Gallus gallus NP_001280170.1 – V-type proton ATPase subunit B

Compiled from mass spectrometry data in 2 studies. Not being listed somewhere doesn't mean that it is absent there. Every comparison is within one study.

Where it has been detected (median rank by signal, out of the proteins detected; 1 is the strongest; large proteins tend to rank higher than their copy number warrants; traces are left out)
• DF-1 cells [#430 of 2800 (1 study)]
• DF-1 cells (Gallus gallus with Infectious bursal disease virus) [#490 of 2900 (1 study)]
• upper beak epithelium [#620 of 1500 (1 study)]
• egg tooth [#640 of 1400 (1 study)]